Title: Chlorocebus sabaeus Ribonucleoprotein, PTB binding 2 (RAVER2)

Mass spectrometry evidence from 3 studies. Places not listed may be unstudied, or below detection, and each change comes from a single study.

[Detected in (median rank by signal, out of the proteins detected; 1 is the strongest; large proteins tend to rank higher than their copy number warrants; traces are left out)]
- Vero E6 cells (Chlorocebus sabaeus with Severe acute respiratory syndrome coronavirus 2) — #2200 of 4400 (1 study)
- COS-7 cells — #5100 of 7900 (1 study)

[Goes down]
- SARS-CoV-2 infection (24 h) vs mock, in Vero E6 African green monkey kidney cells: 1.3-fold (n=3)